**cystathionine gamma-lyase (cth-1) in Caenorhabditis elegans [O45391]**

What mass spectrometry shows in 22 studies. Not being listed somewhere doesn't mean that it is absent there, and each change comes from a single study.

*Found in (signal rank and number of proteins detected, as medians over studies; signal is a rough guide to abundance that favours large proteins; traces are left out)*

whole body; rank 580 of 4900 (4 studies, 350 to 1900)
larva; rank 1000 of 3300 (1 study)
young adult; rank 960 of 3000 (2 studies, 590 to 1300)
L4 larva; rank 820 of 1700 (1 study)
whole organism; rank 1500 of 4100 (6 studies, 250 to 1900)
whole animal; rank 1700 of 4700 (4 studies, 1400 to 3300)
whole worm; rank 960 of 1400 (1 study)
dauer larva; rank 1800 of 3100 (1 study)

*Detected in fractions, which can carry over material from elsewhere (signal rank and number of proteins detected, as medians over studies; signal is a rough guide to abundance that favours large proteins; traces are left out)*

whole-animal lysate, soluble fraction; rank 660 of 4000 (1 study)
whole-animal lysate, insoluble fraction; rank 750 of 2700 (1 study)
whole animal, insoluble fraction; rank 1100 of 3900 (1 study)

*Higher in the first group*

lin-52(n771) mutant vs wild type, both mock-treated, in whole L1 larvae of Caenorhabditis elegans: 1.6x (n=5)
lin-52(n771) mutant vs wild type, both UV-B irradiated (60 mJ/cm2, 6 h), in whole L1 larvae of Caenorhabditis elegans: 1.6x (n=5)
L3 larvae (exiting dauer) vs dauer larvae, in whole daf-2(e1370) mutant Caenorhabditis elegans larvae: 5.2x (n=3)
metformin (100 mM) vs untreated, in wild-type worms, in whole wild-type Caenorhabditis elegans worms grown on E. coli: 2.2x (n=3)

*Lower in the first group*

day 6 vs day 0, wild type, in insoluble protein aggregates from Caenorhabditis elegans: 4.3x (n=3)
adult day 12 vs adult day 2, both control RNAi, in whole adult Caenorhabditis elegans worms fed E. coli HT115: 2.4x (n=5)
200 µg/mL silica nanoparticles vs water mock control, in whole 4-day-old adult Caenorhabditis elegans EG1285 unc-47p::GFP GABAergic reporter worms: 3.6x (n=6)
D76N β2-microglobulin expression vs control strain, in whole day-5 adult Caenorhabditis elegans (smg-1 background strain PD8120) grown at 25°C: 3.1x (n=3)